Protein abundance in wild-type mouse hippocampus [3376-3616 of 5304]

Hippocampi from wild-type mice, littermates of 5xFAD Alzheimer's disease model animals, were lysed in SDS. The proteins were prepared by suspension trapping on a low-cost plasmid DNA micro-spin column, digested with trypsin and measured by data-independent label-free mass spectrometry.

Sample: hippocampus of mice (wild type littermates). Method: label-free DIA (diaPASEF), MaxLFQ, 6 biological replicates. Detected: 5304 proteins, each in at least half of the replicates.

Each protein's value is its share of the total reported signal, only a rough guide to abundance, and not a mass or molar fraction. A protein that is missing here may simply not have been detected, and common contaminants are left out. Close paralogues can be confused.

| Gene name | Accession | Protein name | Amount (ppm) |
| --- | --- | --- | --- |
| Bltp3b | A2RSJ4 | Bridge-like lipid transfer protein family member 3B | 26 |
| Hid1 | Q8R1F6 | Protein HID1 | 26 |
| Oplah | Q8K010 | 5-oxoprolinase | 26 |
| Reep1 | Q8BGH4 | Receptor expression-enhancing protein 1 | 26 |
| Vars2 | Q3U2A8 | Valine--tRNA ligase, mitochondrial | 26 |
| Tmem177 | Q8BPE4 | Transmembrane protein 177 | 26 |
| Slc23a2 | Q9EPR4 | Solute carrier family 23 member 2 | 26 |
| Ctsl | P06797 | Procathepsin L | 26 |
| Spred2 | Q924S7 | Sprouty-related, EVH1 domain-containing protein 2 | 26 |
| Sdf2 | Q9DCT5 | Stromal cell-derived factor 2 | 26 |
| Doc2a | Q7TNF0 | Double C2-like domain-containing protein alpha | 26 |
| Esyt2 | Q3TZZ7 | Extended synaptotagmin-2 | 26 |
| Kcna3 | P16390 | Potassium voltage-gated channel subfamily A member 3 | 26 |
| Tmem126b | Q9D1R1 | Complex I assembly factor TMEM126B, mitochondrial | 26 |
| Jam2 | Q9JI59 | Junctional adhesion molecule B | 26 |
| Jcad | Q5DTX6 | Junctional cadherin 5-associated protein | 26 |
| Nat8l | Q3UGX3 | N-acetylaspartate synthetase | 26 |
| Prpsap1 | Q9D0M1 | Phosphoribosyl pyrophosphate synthase-associated protein 1 | 26 |
| B2m | P01887 | Beta-2-microglobulin | 26 |
| Kcnn2 | P58390 | Small conductance calcium-activated potassium channel protein 2 | 26 |
| Adprs | Q8CG72 | ADP-ribosylhydrolase ARH3 | 25 |
| Jup | Q02257 | Junction plakoglobin | 25 |
| Uqcc3 | Q8K2T4 | Ubiquinol-cytochrome-c reductase complex assembly factor 3 | 25 |
| Wdr20 | Q3UWE6 | WD_REPEATS_REGION domain-containing protein | 25 |
| Rnmt | Q9D0L8 | mRNA cap guanine-N(7) methyltransferase | 25 |
| Slit1 | Q80TR4 | Slit homolog 1 protein | 25 |
| Calcoco1 | Q8CGU1 | Calcium-binding and coiled-coil domain-containing protein 1 | 25 |
| Pym1 | Q8CHP5 | Partner of Y14 and mago | 25 |
| Uba6 | Q8C7R4 | Ubiquitin-like modifier-activating enzyme 6 | 25 |
| Kcnj11 | Q61743 | ATP-sensitive inward rectifier potassium channel 11 | 25 |
| Tanc1 | Q0VGY8 | Protein TANC1 | 25 |
| Dock7 | Q8R1A4 | Dedicator of cytokinesis protein 7 | 25 |
| Stom | P54116 | Stomatin | 25 |
| Lyrm7 | Q9DA03 | Complex III assembly factor LYRM7 | 25 |
| Peak1 | Q69Z38 | Inactive tyrosine-protein kinase PEAK1 | 25 |
| Gria4 | Q9Z2W8 | Glutamate receptor 4 | 25 |
| Ccdc90b | Q8C3X2 | Coiled-coil domain-containing protein 90B, mitochondrial | 25 |
| Mgrn1 | Q9D074 | E3 ubiquitin-protein ligase MGRN1 | 25 |
| Plcg1 | Q62077 | 1-phosphatidylinositol 4,5-bisphosphate phosphodiesterase gamma-1 | 25 |
| Vldlr | P98156 | Very low-density lipoprotein receptor | 25 |
| Gca | Q8VC88 | Grancalcin | 25 |
| Acot1 | O55137 | Acyl-coenzyme A thioesterase 1 | 25 |
| Rer1 | Q9CQU3 | Protein RER1 | 25 |
| Gyg1 | Q9R062 | Glycogenin-1 | 25 |
| Grm4 | Q68EF4 | Metabotropic glutamate receptor 4 | 25 |
| Pcdh7 | A0A0A6YY83 | Protocadherin 7 | 25 |
| Serpini1 | O35684 | Neuroserpin | 25 |
| Srp72 | F8VQC1 | Signal recognition particle subunit SRP72 | 25 |
| Jph4 | Q80WT0 | Junctophilin-4 | 25 |
| Ttpal | Q9D3D0 | Alpha-tocopherol transfer protein-like | 25 |
| Ripor1 | Q68FE6 | Rho family-interacting cell polarization regulator 1 | 25 |
| Nt5c2 | Q3V1L4 | Cytosolic purine 5'-nucleotidase | 25 |
| Astn2 | Q80Z10 | Astrotactin-2 | 25 |
| Arhgef11 | Q68FM7 | Rho guanine nucleotide exchange factor (GEF) 11 | 25 |
| Gba2 | Q69ZF3 | Non-lysosomal glucosylceramidase | 25 |
| Ago1 | Q8CJG1 | Protein argonaute-1 | 25 |
| Camk2n1 | Q6QWF9 | Calcium/calmodulin-dependent protein kinase II inhibitor 1 | 25 |
| Mrps7 | Q80X85 | Small ribosomal subunit protein uS7m | 25 |
| Fads2 | Q9Z0R9 | Acyl-CoA 6-desaturase | 25 |
| QNG1 | G3X8U3 | Queuosine 5'-phosphate N-glycosylase/hydrolase | 25 |
| Synrg | Q5SV85 | Synergin gamma | 25 |
| Lrrc4c | Q8C031 | Leucine-rich repeat-containing protein 4C | 25 |
| Hnrnpul2 | Q00PI9 | Heterogeneous nuclear ribonucleoprotein U-like protein 2 | 25 |
| Eif3g | Q9Z1D1 | Eukaryotic translation initiation factor 3 subunit G | 25 |
| Anp32e | P97822 | Acidic leucine-rich nuclear phosphoprotein 32 family member E | 25 |
| Ralgapb | Q8BQZ4 | Ral GTPase-activating protein subunit beta | 25 |
| Aida | Q8C4Q6 | Axin interactor, dorsalization-associated protein | 25 |
| Apc | Q61315 | Adenomatous polyposis coli protein | 25 |
| Msi2 | Q920Q6 | RNA-binding protein Musashi homolog 2 | 25 |
| Os9 | Q8K2C7 | Protein OS-9 | 25 |
| Bzw2 | Q91VK1 | eIF5-mimic protein 1 | 24 |
| Ipo9 | Q91YE6 | Importin-9 | 24 |
| Fbxl20 | Q9CZV8 | F-box/LRR-repeat protein 20 | 24 |
| Snx15 | Q91WE1 | Sorting nexin-15 | 24 |
| Reps1 | O54916 | RalBP1-associated Eps domain-containing protein 1 | 24 |
| Cnpy3 | Q9DAU1 | Protein canopy homolog 3 | 24 |
| Stard3nl | Q9DCI3 | STARD3 N-terminal-like protein | 24 |
| Cygb | Q9CX80 | Cytoglobin | 24 |
| Dgkq | Q6P5E8 | Diacylglycerol kinase theta | 24 |
| Golgb1 | E9PVZ8 | Golgi autoantigen, golgin subfamily b, macrogolgin 1 | 24 |
| Zdhhc5 | Q8VDZ4 | Palmitoyltransferase ZDHHC5 | 24 |
| Tmem87a | Q8BXN9 | Transmembrane protein 87A | 24 |
| Dtx3 | Q80V91 | Probable E3 ubiquitin-protein ligase DTX3 | 24 |
| Magi3 | Q9EQJ9 | Membrane-associated guanylate kinase, WW and PDZ domain-containing protein 3 | 24 |
| Tigar | Q8BZA9 | Fructose-2,6-bisphosphatase TIGAR | 24 |
| Ecpas | Q6PDI5 | Proteasome adapter and scaffold protein ECM29 | 24 |
| Abcb10 | Q9JI39 | ATP-binding cassette sub-family B member 10, mitochondrial | 24 |
| Neto1 | Q8R4I7 | Neuropilin and tolloid-like protein 1 | 24 |
| Washc2 | Q6PGL7 | WASH complex subunit 2 | 24 |
| Mtif2 | Q91YJ5 | Translation initiation factor IF-2, mitochondrial | 24 |
| Usp8 | Q80U87 | Ubiquitin carboxyl-terminal hydrolase 8 | 24 |
| Ddhd2 | Q80Y98 | Triacylglycerol hydrolase DDHD2 | 24 |
| Efnb1 | P52795 | Ephrin-B1 | 24 |
| Ilvbl | Q8BU33 | 2-hydroxyacyl-CoA lyase 2 | 24 |
| Ttll12 | Q3UDE2 | Tubulin--tyrosine ligase-like protein 12 | 24 |
| Elp1 | Q7TT37 | Elongator complex protein 1 | 24 |
| Palmd | Q9JHU2 | Palmdelphin | 24 |
| Atl3 | Q91YH5 | Atlastin-3 | 24 |
| Gns | Q8BFR4 | N-acetylglucosamine-6-sulfatase | 24 |
| Sntb2 | Q61235 | Beta-2-syntrophin | 24 |
| Snrpb/Snrpn | P27048 | Small nuclear ribonucleoprotein-associated protein B | 24 |
| C2cd4c | Q5HZI2 | C2 calcium-dependent domain-containing protein 4C | 24 |
| Impdh2 | P24547 | Inosine-5'-monophosphate dehydrogenase 2 | 24 |
| Cspg4 | Q8VHY0 | Chondroitin sulfate proteoglycan 4 | 24 |
| Lpcat3 | Q91V01 | Lysophospholipid acyltransferase 5 | 24 |
| Slc22a17 | Q9D9E0 | Solute carrier family 22 member 17 | 24 |
| Plcl1 | Q3USB7 | Inactive phospholipase C-like protein 1 | 24 |
| Slc25a16 | Q8C0K5 | Solute carrier family 25 member 16 | 24 |
| Ranbp9 | P69566 | Ran-binding protein 9 | 24 |
| Epha6 | Q62413 | Ephrin type-A receptor 6 | 24 |
| Tnfaip8l3 | Q3TBL6 | Tumor necrosis factor alpha-induced protein 8-like protein 3 | 24 |
| Ankrd46 | Q8BTZ5 | Ankyrin repeat domain-containing protein 46 | 24 |
| Prex1 | Q69ZK0 | Phosphatidylinositol 3,4,5-trisphosphate-dependent Rac exchanger 1 protein | 24 |
| Itsn2 | Q9Z0R6 | Intersectin-2 | 24 |
| Cxadr | P97792 | Coxsackievirus and adenovirus receptor homolog | 24 |
| Itgb5 | O70309 | Integrin beta-5 | 24 |
| Commd1 | Q8K4M5 | COMM domain-containing protein 1 | 24 |
| Wdr26 | Q8C6G8 | WD repeat-containing protein 26 | 24 |
| Plekha6 | Q7TQG1 | Pleckstrin homology domain-containing family A member 6 | 24 |
| Ppp1r13b | Q62415 | Apoptosis-stimulating of p53 protein 1 | 24 |
| Chm | Q9QXG2 | Rab proteins geranylgeranyltransferase component A 1 | 24 |
| Cdk16 | Q04735 | Cyclin-dependent kinase 16 | 24 |
| Nova1 | Q9JKN6 | RNA-binding protein Nova-1 | 24 |
| Fxr2 | Q9WVR4 | RNA-binding protein FXR2 | 24 |
| Mettl7a1 | Q8C6B0 | Methyltransf_11 domain-containing protein | 24 |
| Eif2b3 | B1AUN2 | NTP_transferase domain-containing protein | 24 |
| Dhx36 | Q8VHK9 | ATP-dependent DNA/RNA helicase DHX36 | 24 |
| Spcs3 | Q6ZWQ7 | Signal peptidase complex subunit 3 | 24 |
| Dnajc30 | P59041 | DnaJ homolog subfamily C member 30, mitochondrial | 24 |
| Becn1 | O88597 | Beclin-1 | 24 |
| Slc22a4 | Q9Z306 | Solute carrier family 22 member 4 | 24 |
| Selenot | P62342 | Thioredoxin reductase-like selenoprotein T | 24 |
| Tsc1 | Q9EP53 | Hamartin | 23 |
| Dab1 | P97318 | Disabled homolog 1 | 23 |
| Elp3 | Q9CZX0 | Elongator complex protein 3 | 23 |
| Cox15 | Q8BJ03 | Heme A synthase COX15 | 23 |
| Tbcd | Q8BYA0 | Tubulin-specific chaperone D | 23 |
| Pex3 | Q9QXY9 | Peroxisomal biogenesis factor 3 | 23 |
| U2af2 | P26369 | Splicing factor U2AF 65 kDa subunit | 23 |
| Gigyf2 | Q6Y7W8 | GRB10-interacting GYF protein 2 | 23 |
| Rtn4r | Q99PI8 | Reticulon-4 receptor | 23 |
| Psen1 | P49769 | Presenilin-1 | 23 |
| Alg5 | Q9DB25 | Dolichyl-phosphate beta-glucosyltransferase | 23 |
| Pum1 | Q80U78 | Pumilio homolog 1 | 23 |
| Vps39 | Q8R5L3 | Vam6/Vps39-like protein | 23 |
| Adgrg1 | Q8K209 | Adhesion G-protein coupled receptor G1 | 23 |
| Eps8 | Q08509 | Epidermal growth factor receptor kinase substrate 8 | 23 |
| Sco2 | Q8VCL2 | Protein SCO2 homolog, mitochondrial | 23 |
| Hectd4 | E9Q2E4 | HECT domain-containing protein | 23 |
| Smcr8 | Q3UMB5 | Guanine nucleotide exchange protein SMCR8 | 23 |
| Enpp5 | Q9EQG7 | Ectonucleotide pyrophosphatase/phosphodiesterase family member 5 | 23 |
| Cbln4 | Q8BME9 | Cerebellin-4 | 23 |
| Csad | Q9DBE0 | Cysteine sulfinic acid decarboxylase | 23 |
| Msi1 | Q61474 | RNA-binding protein Musashi homolog 1 | 23 |
| Rcc1 | Q8VE37 | Regulator of chromosome condensation | 23 |
| Srp68 | Q8BMA6 | Signal recognition particle subunit SRP68 | 23 |
| Tstd3 | Q9D0B5 | Thiosulfate sulfurtransferase/rhodanese-like domain-containing protein 3 | 23 |
| Dapk1 | Q80YE7 | Death-associated protein kinase 1 | 23 |
| Luzp1 | Q8R4U7 | Leucine zipper protein 1 | 23 |
| Ybx1 | P62960 | Y-box-binding protein 1 | 23 |
| Ddx17 | Q501J6 | Probable ATP-dependent RNA helicase DDX17 | 23 |
| Rgs6 | Q9Z2H2 | Regulator of G-protein signaling 6 | 23 |
| Fbxo6 | Q9QZN4 | F-box only protein 6 | 23 |
| Atg4b | Q8BGE6 | Cysteine protease ATG4B | 23 |
| Abraxas2 | Q3TCJ1 | BRISC complex subunit Abraxas 2 | 23 |
| Tmem222 | Q8BVA2 | Transmembrane protein 222 | 23 |
| Mfsd4a | Q6PDC8 | Major facilitator superfamily domain-containing protein 4A | 23 |
| Mri1 | Q9CQT1 | Methylthioribose-1-phosphate isomerase | 23 |
| Vps13d | B1ART2 | UBA domain-containing protein | 23 |
| Ddx19a | Q61655 | ATP-dependent RNA helicase DDX19A | 23 |
| Arfip1 | G5E8V9 | Arfaptin-1 | 23 |
| Dmxl1 | Q6PNC0 | DmX-like protein 1 | 23 |
| Pitpnb | P53811 | Phosphatidylinositol transfer protein beta isoform | 23 |
| Ilf2 | Q9CXY6 | Interleukin enhancer-binding factor 2 | 23 |
| Mcam | Q8R2Y2 | Cell surface glycoprotein MUC18 | 23 |
| Cryzl2 | Q3UNZ8 | Quinone oxidoreductase-like protein 2 | 23 |
| Nubpl | Q9CWD8 | Iron-sulfur cluster transfer protein NUBPL | 23 |
| Slc25a29 | Q8BL03 | Mitochondrial basic amino acids transporter | 23 |
| Tmed5 | Q9CXE7 | Transmembrane emp24 domain-containing protein 5 | 23 |
| Wdr77 | Q99J09 | Methylosome protein WDR77 | 23 |
| Rps6ka1 | P18653 | Ribosomal protein S6 kinase alpha-1 | 23 |
| Rbm14 | Q8C2Q3 | RNA-binding protein 14 | 23 |
| Katnal1 | Q8K0T4 | Katanin p60 ATPase-containing subunit A-like 1 | 23 |
| B4gat1 | Q8BWP8 | Beta-1,4-glucuronyltransferase 1 | 23 |
| Zyg11b | Q3UFS0 | Protein zyg-11 homolog B | 23 |
| Sars2 | Q9JJL8 | Serine--tRNA ligase, mitochondrial | 23 |
| Sec62 | Q8BU14 | Translocation protein SEC62 | 23 |
| Pigk | Q9CXY9 | GPI-anchor transamidase | 23 |
| Akap10 | O88845 | A-kinase anchor protein 10, mitochondrial | 23 |
| Efl1 | Q8C0D5 | Elongation factor-like GTPase 1 | 23 |
| Hdgfl3 | Q9JMG7 | Hepatoma-derived growth factor-related protein 3 | 23 |
| Trappc10 | Q3TLI0 | Trafficking protein particle complex subunit 10 | 23 |
| Galnt2 | Q6PB93 | Polypeptide N-acetylgalactosaminyltransferase 2 | 23 |
| Bcl2l2 | P70345 | Bcl-2-like protein 2 | 23 |
| Pnma8b | G3X9N3 | PNMA family member 8B | 23 |
| Naa50 | Q6PGB6 | N-alpha-acetyltransferase 50 | 23 |
| Arhgef25 | Q9CWR0 | Rho guanine nucleotide exchange factor 25 | 23 |
| Als2 | Q920R0 | Alsin | 23 |
| Mob1b | Q8BPB0 | MOB kinase activator 1B | 23 |
| Fhit | O89106 | Bis(5'-adenosyl)-triphosphatase | 23 |
| Pip5k1a | P70182 | Phosphatidylinositol 4-phosphate 5-kinase type-1 alpha | 23 |
| Arhgap12 | Q8C0D4 | Rho GTPase-activating protein 12 | 23 |
| Rad23a | P54726 | UV excision repair protein RAD23 homolog A | 23 |
| Abca5 | Q8K448 | Cholesterol transporter ABCA5 | 23 |
| Clptm1 | Q8VBZ3 | Putative lipid scramblase CLPTM1 | 23 |
| Nudt10/Nudt11 | P0C027 | Diphosphoinositol polyphosphate phosphohydrolase 3-alpha | 23 |
| Slitrk3 | Q810B9 | SLIT and NTRK-like protein 3 | 22 |
| Galnt16 | Q9JJ61 | Polypeptide N-acetylgalactosaminyltransferase 16 | 22 |
| Cyp2j9 | Q924D1 | Cytochrome P450 CYP2J9 | 22 |
| Arfgef1 | G3X9K3 | Brefeldin A-inhibited guanine nucleotide-exchange protein 1 | 22 |
| Mtss2 | Q6P9S0 | Protein MTSS 2 | 22 |
| MGI:1914330 | Q9CPS8 | Small membrane A-kinase anchor protein | 22 |
| Large1 | Q9Z1M7 | Xylosyl- and glucuronyltransferase LARGE1 | 22 |
| Adcy8 | P97490 | Adenylate cyclase type 8 | 22 |
| Asns | Q61024 | Asparagine synthetase [glutamine-hydrolyzing] | 22 |
| Mrps6 | P58064 | Small ribosomal subunit protein bS6m | 22 |
| Snf8 | Q9CZ28 | Vacuolar-sorting protein SNF8 | 22 |
| Abhd3 | Q91ZH7 | Phospholipase ABHD3 | 22 |
| Itgam | P05555 | Integrin alpha-M | 22 |
| Isoc1 | Q91V64 | Isochorismatase domain-containing protein 1 | 22 |
| Ncl | P09405 | Nucleolin | 22 |
| Clvs2 | Q8BG92 | Clavesin-2 | 22 |
| Upf3b | Q3ULL6 | Smg4_UPF3 domain-containing protein | 22 |
| Lamc1 | P02468 | Laminin subunit gamma-1 | 22 |
| Slc25a35 | Q5SWT3 | Solute carrier family 25 member 35 | 22 |
| Tmpo | Q61033 | Lamina-associated polypeptide 2, isoforms alpha/zeta | 22 |
| Sphkap | Q6NSW3 | A-kinase anchor protein SPHKAP | 22 |
| Dgkh | A0A2I3BQ48 | Diacylglycerol kinase | 22 |
| Mfge8 | P21956 | Lactadherin | 22 |
| Pla2g7 | Q60963 | Platelet-activating factor acetylhydrolase | 22 |
| Otud7a | Q8R554 | OTU domain-containing protein 7A | 22 |
| Evi5l | H3BKQ3 | Rab-GAP TBC domain-containing protein | 22 |
| Manf | Q9CXI5 | Mesencephalic astrocyte-derived neurotrophic factor | 22 |
| Pcnp | Q6P8I4 | PEST proteolytic signal-containing nuclear protein | 22 |
| Nudt16 | Q6P3D0 | U8 snoRNA-decapping enzyme | 22 |
| Nsg1 | Q62092 | Neuronal vesicle trafficking-associated protein 1 | 22 |
| Cops7b | Q8BV13 | COP9 signalosome complex subunit 7b | 22 |
| Rhbdd2 | Q8VEK2 | Rhomboid domain-containing protein 2 | 22 |
| Xpr1 | Q9Z0U0 | Solute carrier family 53 member 1 | 22 |
| Zfyve1 | Q810J8 | Zinc finger FYVE domain-containing protein 1 | 22 |
| Chkb | O55229 | Choline/ethanolamine kinase | 22 |